== SUB1, Activated RNA polymerase II transcriptional coactivator p15 in Felis catus ==

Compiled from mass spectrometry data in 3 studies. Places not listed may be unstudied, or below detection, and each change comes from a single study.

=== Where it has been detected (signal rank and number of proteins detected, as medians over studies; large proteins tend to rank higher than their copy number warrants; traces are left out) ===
• oocytes  no. 440 of 3200 (1 study)
• connective tissue  no. 630 of 1800 (1 study)
• blood serum  no. 870 of 1600 (1 study)
• skeletal muscle  no. 1100 of 2100 (1 study)